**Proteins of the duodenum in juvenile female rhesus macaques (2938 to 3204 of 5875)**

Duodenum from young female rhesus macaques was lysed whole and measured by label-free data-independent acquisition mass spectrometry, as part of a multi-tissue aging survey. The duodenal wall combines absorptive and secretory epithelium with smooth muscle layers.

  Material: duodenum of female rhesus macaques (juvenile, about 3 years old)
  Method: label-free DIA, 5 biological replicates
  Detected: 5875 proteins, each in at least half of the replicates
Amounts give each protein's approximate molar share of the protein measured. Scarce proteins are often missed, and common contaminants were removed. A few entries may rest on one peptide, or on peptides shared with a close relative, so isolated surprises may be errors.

| rank | gene or accession | protein name | amount (ppm) |
| --- | --- | --- | --- |
| 2938 | BAG3 | BAG family molecular chaperone regulator 3 | 16 |
| 2939 | A0A1D5QC08 |  | 16 |
| 2940 | KPNA3 | Importin subunit alpha | 16 |
| 2941 | EGK_17174 | Guanidino acid hydrolase, mitochondrial | 16 |
| 2942 | IRF3 | Interferon regulatory factor 3 | 15 |
| 2943 | NLRP6 | NACHT, LRR and PYD domains-containing protein 6 | 15 |
| 2944 | WDR5 | WD repeat domain 5 | 15 |
| 2945 | LOC712324 | COMM domain containing 4 | 15 |
| 2946 | A0A1D5Q2D7 |  | 15 |
| 2947 | SCG2 | Secretogranin-2 | 15 |
| 2948 | TCOF1 | Treacle ribosome biosis factor 1 | 15 |
| 2949 | EPN1 | Epsin 1 | 15 |
| 2950 | CNOT10 | CCR4-NOT transcription complex subunit 10 | 15 |
| 2951 | PFAS | Phosphoribosylformylglycinamidine synthase | 15 |
| 2952 | CEND1 | Cell cycle exit and neuronal differentiation protein 1 | 15 |
| 2953 | ICAM1 | Intercellular adhesion molecule 1 | 15 |
| 2954 | AGPAT2 | 1-acyl-sn-glycerol-3-phosphate acyltransferase | 15 |
| 2955 | F7H2U3 |  | 15 |
| 2956 | F7CDQ0 |  | 15 |
| 2957 | EGK_14912 | Tubulin-specific chaperone C | 15 |
| 2958 | MRPL54 | Large ribosomal subunit protein mL54 | 15 |
| 2959 | CLPTM1L | Lipid scramblase CLPTM1L | 15 |
| 2960 | FAF1 | Fas associated factor 1 | 15 |
| 2961 | ENOSF1 | Mitochondrial enolase superfamily member 1 | 15 |
| 2962 | GOLIM4 | Golgi integral membrane protein 4 | 15 |
| 2963 | F6VAQ6 |  | 15 |
| 2964 | PPP6C | Serine/threonine-protein phosphatase | 15 |
| 2965 | MRPL20 | Large ribosomal subunit protein bL20m | 15 |
| 2966 | F7ADC4 |  | 15 |
| 2967 | ASCC2 | Activating signal cointegrator 1 complex subunit 2 | 15 |
| 2968 | CCDC22 | Coiled-coil domain-containing protein 22 | 15 |
| 2969 | A0A1D5QE22 |  | 15 |
| 2970 | EGK_13300 | Protein eva-1 homolog C | 15 |
| 2971 | NIF3L1 | NIF3-like protein 1 | 15 |
| 2972 | A0A1D5Q215 |  | 15 |
| 2973 | BCKDHB | 3-methyl-2-oxobutanoate dehydrogenase (2-methylpropanoyl-transferring) | 15 |
| 2974 | UBE2G1 | Ubiquitin-conjugating enzyme E2 G1 | 15 |
| 2975 | GOSR1 | Golgi SNAP receptor complex member 1 | 15 |
| 2976 | OARD1 | ADP-ribose glycohydrolase OARD1 | 15 |
| 2977 | A0A1D5QUX5 |  | 15 |
| 2978 | SLC17A5 | Sialin | 15 |
| 2979 | F6STY8 |  | 15 |
| 2980 | SYAP1 | Synapse-associated protein 1 | 15 |
| 2981 | F6V585 |  | 15 |
| 2982 | RALA | small monomeric GTPase | 15 |
| 2983 | A0A1D5R6V8 |  | 15 |
| 2984 | A0A1D5RJM0 |  | 15 |
| 2985 | A0A1D5QDY6 |  | 15 |
| 2986 | F7HDH3 |  | 15 |
| 2987 | SORD | Sorbitol dehydrogenase | 15 |
| 2988 | EGK_07722 | Endoplasmic reticulum metallopeptidase 1 | 15 |
| 2989 | CTPS2 | CTP synthase | 15 |
| 2990 | A0A1D5QZA0 |  | 15 |
| 2991 | A0A1D5RDB8 |  | 15 |
| 2992 | POLR2C | DNA-directed RNA polymerase II subunit RPB3 | 15 |
| 2993 | POLDIP3 | Polymerase delta-interacting protein 3 | 15 |
| 2994 | ATXN3 | ubiquitinyl hydrolase 1 | 15 |
| 2995 | SLC9A3R2 | Na(+)/H(+) exchange regulatory cofactor NHE-RF2 isoform a | 15 |
| 2996 | RWDD4 | RWD domain containing 4 | 15 |
| 2997 | A0A1D5QXU6 |  | 15 |
| 2998 | PRKAG1 | 5'-AMP-activated protein kinase subunit gamma-1 | 15 |
| 2999 | UBFD1 | Ubiquitin domain-containing protein UBFD1 | 15 |
| 3000 | CYBB | NADPH oxidase 2 | 15 |
| 3001 | F6QFM9 |  | 15 |
| 3002 | RSL1D1 | Ribosomal L1 domain-containing protein 1 | 15 |
| 3003 | ACAP2 | Arf-GAP with coiled-coil, ANK repeat and PH domain-containing protein | 15 |
| 3004 | A0A1D5QAG0 |  | 15 |
| 3005 | NCOA5 | Nuclear receptor coactivator 5 | 15 |
| 3006 | UBE3A | Ubiquitin-protein ligase E3A | 15 |
| 3007 | NDUFV3 | NADH:ubiquinone oxidoreductase subunit V3 | 15 |
| 3008 | A0A1D5QIH7 |  | 15 |
| 3009 | A0A1D5Q0H3 |  | 15 |
| 3010 | A0A1D5QXR2 |  | 15 |
| 3011 | AP1G2 | AP-1 complex subunit gamma | 15 |
| 3012 | UTRN | Utrophin | 15 |
| 3013 | CORO2A | Coronin | 15 |
| 3014 | ITPR3 | Inositol 1,4,5-trisphosphate receptor | 15 |
| 3015 | SON | SON DNA and RNA binding protein | 15 |
| 3016 | DERL2 | Derlin | 15 |
| 3017 | SKIC2 | Superkiller complex protein 2 | 15 |
| 3018 | EGK_18368 | nucleoside diphosphate phosphatase | 15 |
| 3019 | ITGB2 | Integrin beta | 15 |
| 3020 | RBM17 | Splicing factor 45 | 15 |
| 3021 | LMCD1 | LIM and cysteine-rich domains protein 1 | 15 |
| 3022 | ATXN2L | Ataxin 2 like | 15 |
| 3023 | PRPF6 | Pre-mRNA-processing factor 6 | 15 |
| 3024 | AGRN | Agrin | 15 |
| 3025 | HDHD5 | Haloacid dehalogenase-like hydrolase domain-containing 5 | 15 |
| 3026 | ERICH4 | 2-oxoisovalerate dehydrogenase subunit alpha | 15 |
| 3027 | FNBP1 | Formin binding protein 1 | 15 |
| 3028 | YKT6 | Synaptobrevin homolog YKT6 | 15 |
| 3029 | STYXL1 | Serine/threonine/tyrosine interacting like 1 | 15 |
| 3030 | A0A1D5R4E3 |  | 15 |
| 3031 | SULT1C2 | Sulfotransferase | 15 |
| 3032 | RAD21 | RAD21 cohesin complex component | 15 |
| 3033 | A0A1D5QMS5 |  | 15 |
| 3034 | YTHDF3 | YTH domain-containing family protein | 15 |
| 3035 | F7FXP9 |  | 15 |
| 3036 | F6SXG0 |  | 15 |
| 3037 | A0A1D5QBY4 |  | 15 |
| 3038 | AFM | Afamin | 15 |
| 3039 | ZC3H18 | Zinc finger CCCH-type containing 18 | 15 |
| 3040 | ECPAS | Proteasome adapter and scaffold protein ECM29 | 15 |
| 3041 | MTMR12 | Myotubularin-related protein 12 | 15 |
| 3042 | LOC713027 | Alpha-amylase | 15 |
| 3043 | FAM114A1 | Family with sequence similarity 114 member A1 | 15 |
| 3044 | SCG3 | Secretogranin-3 | 15 |
| 3045 | A0A1D5QB24 |  | 15 |
| 3046 | EGK_06896 | Interleukin-18 | 15 |
| 3047 | SPAG9 | C-Jun-amino-terminal kinase-interacting protein 4 | 15 |
| 3048 | SCYL1 | N-terminal kinase-like protein | 15 |
| 3049 | A0A1D5Q1Z4 |  | 15 |
| 3050 | GNAI1 | Guanine nucleotide-binding protein G(i) subunit alpha-1 | 15 |
| 3051 | RBBP7 | Histone-binding protein RBBP7 isoform 2 | 15 |
| 3052 | EGK_06335 | Very-long-chain 3-oxoacyl-CoA reductase | 15 |
| 3053 | SERPINF2 | Serpin family F member 2 | 15 |
| 3054 | RANBP2 | E3 SUMO-protein ligase RanBP2 | 15 |
| 3055 | F13A1 | Coagulation factor XIII A chain | 14 |
| 3056 | NT5C | 5'(3')-deoxyribonucleotidase, cytosolic type | 14 |
| 3057 | A0A1D5QBC4 | RNA-binding protein 3 | 14 |
| 3058 | F6WN61 |  | 14 |
| 3059 | SRPRA | Signal recognition particle receptor subunit alpha | 14 |
| 3060 | GATB | Glutamyl-tRNA(Gln) amidotransferase subunit B, mitochondrial | 14 |
| 3061 | PITRM1 | Presequence protease, mitochondrial | 14 |
| 3062 | EGK_10262 | Cytochrome P450 family 4 subfamily F member 2 | 14 |
| 3063 | LUC7L3 | Luc7-like protein | 14 |
| 3064 | VPS28 | Vacuolar protein sorting-associated protein 28 homolog | 14 |
| 3065 | RHOT2 | Mitochondrial Rho GTPase | 14 |
| 3066 | DFFA | DNA fragmentation factor subunit alpha | 14 |
| 3067 | A0A1D5R1G4 |  | 14 |
| 3068 | SLC27A4 | Arachidonate--CoA ligase | 14 |
| 3069 | INF2 | Inverted formin-2 | 14 |
| 3070 | C8H8orf82 | Chromosome 8 C8orf82 homolog | 14 |
| 3071 | A0A1D5RAX2 |  | 14 |
| 3072 | A0A1D5RB13 |  | 14 |
| 3073 | EGK_14326 | Retinoic acid receptor responder protein 2 | 14 |
| 3074 | CENPE | Centromere-associated protein E | 14 |
| 3075 | ALG2 | Alpha-1,3/1,6-mannosyltransferase ALG2 | 14 |
| 3076 | PDE6D | Retinal rod rhodopsin-sensitive cGMP 3',5'-cyclic phosphodiesterase subunit delta | 14 |
| 3077 | EGK_21327 | Ig-like domain-containing protein | 14 |
| 3078 | INSR | Tyrosine-protein kinase receptor | 14 |
| 3079 | ACSL4 | long-chain-fatty-acid--CoA ligase | 14 |
| 3080 | DPEP1 | Dipeptidase | 14 |
| 3081 | AIFM2 | Ferroptosis suppressor protein 1 | 14 |
| 3082 | EGK_19345 | Protein scribble homolog | 14 |
| 3083 | MARCHF5 | E3 ubiquitin-protein ligase MARCHF5 | 14 |
| 3084 | A0A1D5QKE3 |  | 14 |
| 3085 | TJP1 | Zona occludens protein 1 | 14 |
| 3086 | F7HJF7 |  | 14 |
| 3087 | YBX3 | Y-box binding protein 3 | 14 |
| 3088 | UBE2Q1 | E2 ubiquitin-conjugating enzyme | 14 |
| 3089 | TMEM258 | Dolichyl-diphosphooligosaccharide-protein glycosyltransferase subunit TMEM258 | 14 |
| 3090 | F6WI08 |  | 14 |
| 3091 | POF1B | POF1B actin binding protein | 14 |
| 3092 | A0A1D5Q808 |  | 14 |
| 3093 | A0A1D5QDD6 |  | 14 |
| 3094 | MAP1S | Microtubule-associated protein 1S | 14 |
| 3095 | A0A1D5Q4R0 |  | 14 |
| 3096 | A0A1D5RFY4 |  | 14 |
| 3097 | A0A1D5QM58 |  | 14 |
| 3098 | FKBP10 | peptidylprolyl isomerase | 14 |
| 3099 | A0A1D5QKY0 |  | 14 |
| 3100 | NDUFAF2 | Mimitin, mitochondrial | 14 |
| 3101 | CASK | Peripheral plasma membrane protein CASK | 14 |
| 3102 | RAE1 | Rae1 protein homolog | 14 |
| 3103 | PCNT | Pericentrin | 14 |
| 3104 | GAPVD1 | GTPase-activating protein and VPS9 domain-containing protein 1 | 14 |
| 3105 | EGK_19777 | ATP-dependent RNA helicase SUPV3L1, mitochondrial | 14 |
| 3106 | A0A1D5Q2E5 |  | 14 |
| 3107 | MCAT | Malonyl-CoA-acyl carrier protein transacylase, mitochondrial | 14 |
| 3108 | A0A1D5R7Q3 |  | 14 |
| 3109 | A0A1D5QZS0 |  | 14 |
| 3110 | COPG2 | Coatomer subunit gamma | 14 |
| 3111 | RTN4IP1 | NAD(P)H oxidoreductase RTN4IP1, mitochondrial | 14 |
| 3112 | A0A1D5R945 |  | 14 |
| 3113 | ABCG2 | Broad substrate specificity ATP-binding cassette transporter ABCG2 | 14 |
| 3114 | A0A1D5RD63 |  | 14 |
| 3115 | PHYHIPL | Phytanoyl-CoA 2-hydroxylase interacting protein like | 14 |
| 3116 | MYO7B | Unconventional myosin-VIIb | 14 |
| 3117 | MX2 | Interferon-induced GTP-binding protein Mx2 | 14 |
| 3118 | RNF20 | E3 ubiquitin protein ligase | 14 |
| 3119 | A0A1D5QSP8 |  | 14 |
| 3120 | A0A1D5QIS2 |  | 14 |
| 3121 | LZIC | Protein LZIC | 14 |
| 3122 | F7H7N1 |  | 14 |
| 3123 | SEC14L2 | Mitochondrial fission process protein 1 | 14 |
| 3124 | TWF2 | Twinfilin actin binding protein 2 | 14 |
| 3125 | H9EV60 |  | 14 |
| 3126 | RANGAP1 | Ran GTPase-activating protein 1 | 14 |
| 3127 | EGK_04467 | CD302 antigen | 14 |
| 3128 | EEA1 | Early endosome antigen 1 | 14 |
| 3129 | MME | Neprilysin | 14 |
| 3130 | EGK_18699 | Mitochondrial peptide methionine sulfoxide reductase | 14 |
| 3131 | EGK_04169 | Glycolipid transfer protein | 14 |
| 3132 | CLPB | Mitochondrial disaggregase | 14 |
| 3133 | LSS | Terpene cyclase/mutase family member | 14 |
| 3134 | EGK_10361 | GATA-type domain-containing protein | 14 |
| 3135 | NAGPA | N-acetylglucosamine-1-phosphodiester alpha-N-acetylglucosaminidase | 14 |
| 3136 | A0A1D5R071 |  | 14 |
| 3137 | FDFT1 | Squalene synthase | 14 |
| 3138 | HCCS | Holocytochrome c-type synthase | 14 |
| 3139 | EGK_17375 | Kunitz-type protease inhibitor 1 | 14 |
| 3140 | RAB22A | RAB22A, member RAS onco family | 14 |
| 3141 | F7CWR5 |  | 14 |
| 3142 | RBKS | Ribokinase | 14 |
| 3143 | NUP50 | Nuclear pore complex protein Nup50 | 14 |
| 3144 | CSTF2 | Cleavage stimulation factor subunit 2 | 14 |
| 3145 | A0A1D5RFU5 |  | 14 |
| 3146 | TRMT10C | tRNA methyltransferase 10 homolog C | 14 |
| 3147 | NT5C2 | Cytosolic purine 5'-nucleotidase | 14 |
| 3148 | ZNF428 | Zinc finger protein 428 | 14 |
| 3149 | FCGR2B | Low affinity immunoglobulin gamma Fc region receptor III-A | 14 |
| 3150 | BAIAP2L1 | BAR/IMD domain-containing adapter protein 2-like 1 | 14 |
| 3151 | EGK_10250 | Peptidoglycan recognition protein 2 | 14 |
| 3152 | SMARCA2 | SWI/SNF related, matrix associated, actin dependent regulator of chromatin, subfamily a, member 2 | 14 |
| 3153 | A0A1D5QED4 |  | 14 |
| 3154 | GNE | Bifunctional UDP-N-acetylglucosamine 2-epimerase/N-acetylmannosamine kinase | 14 |
| 3155 | ACSM3 | medium-chain acyl-CoA ligase | 14 |
| 3156 | F7EVM9 |  | 14 |
| 3157 | CDKN2AIP | CDKN2A interacting protein | 14 |
| 3158 | EGK_07760 | Frataxin, mitochondrial | 14 |
| 3159 | PNKD | Probable thioesterase PNKD | 14 |
| 3160 | MRPL14 | Large ribosomal subunit protein uL14m | 14 |
| 3161 | EFL1 | Elongation factor like GTPase 1 | 14 |
| 3162 | PTPRA | Receptor-type tyrosine-protein phosphatase alpha | 14 |
| 3163 | ADAR | Double-stranded RNA-specific adenosine deaminase | 13 |
| 3164 | LRRFIP2 | Leucine-rich repeat flightless-interacting protein 2 | 13 |
| 3165 | F7H4L0 |  | 13 |
| 3166 | DTD1 | D-aminoacyl-tRNA deacylase | 13 |
| 3167 | DNAJC2 | DnaJ homolog subfamily C member 2 | 13 |
| 3168 | WAS | Actin nucleation-promoting factor WAS | 13 |
| 3169 | ZC3HAV1 | Zinc finger CCCH-type antiviral protein 1 isoform 1 | 13 |
| 3170 | F7FVD5 |  | 13 |
| 3171 | CARTPT | Cocaine- and amphetamine-regulated transcript protein | 13 |
| 3172 | ERC2 | ELKS/RAB6-interacting/CAST family member 2 | 13 |
| 3173 | OSBPL2 | Oxysterol-binding protein | 13 |
| 3174 | A0A1D5Q1W7 |  | 13 |
| 3175 | F6S3T8 |  | 13 |
| 3176 | NIBAN2 | Protein Niban 2 | 13 |
| 3177 | PIGY | Protein preY, mitochondrial | 13 |
| 3178 | SERPIND1 | Heparin cofactor 2 | 13 |
| 3179 | UBE2A | Ubiquitin conjugating enzyme E2 A | 13 |
| 3180 | A0A1D5QTA7 |  | 13 |
| 3181 | EMC8 | ER membrane protein complex subunit 8 | 13 |
| 3182 | TCN1 | Transcobalamin 1 | 13 |
| 3183 | SLFN5 | Schlafen family member 5 | 13 |
| 3184 | TBC1D1 | TBC1 domain family member 1 | 13 |
| 3185 | HECTD3 | E3 ubiquitin-protein ligase HECTD3 | 13 |
| 3186 | TMEM160 | Transmembrane protein 160 | 13 |
| 3187 | PDZD11 | PDZ domain-containing protein 11 | 13 |
| 3188 | EGK_14135 | Peptidase M14 domain-containing protein | 13 |
| 3189 | F7G3M3 |  | 13 |
| 3190 | LRRN4CL | LRRN4 C-terminal like | 13 |
| 3191 | SAA4 | Serum amyloid A protein | 13 |
| 3192 | MAN2B2 | Alpha-mannosidase | 13 |
| 3193 | F7H7B1 |  | 13 |
| 3194 | EGK_03648 | Letm1 RBD domain-containing protein | 13 |
| 3195 | F7FRI0 |  | 13 |
| 3196 | A0A1D5QN08 |  | 13 |
| 3197 | F7FLE8 |  | 13 |
| 3198 | APIP | Methylthioribulose-1-phosphate dehydratase | 13 |
| 3199 | PKP2 | Plakophilin 2 | 13 |
| 3200 | EGK_16508 | Actin, cytoplasmic 1 | 13 |
| 3201 | NUP210 | Nuclear pore membrane glycoprotein 210 | 13 |
| 3202 | SELENOF | Selenoprotein F | 13 |
| 3203 | EGK_10180 | Deoxyribonuclease-2-alpha | 13 |
| 3204 | STRN | Striatin | 13 |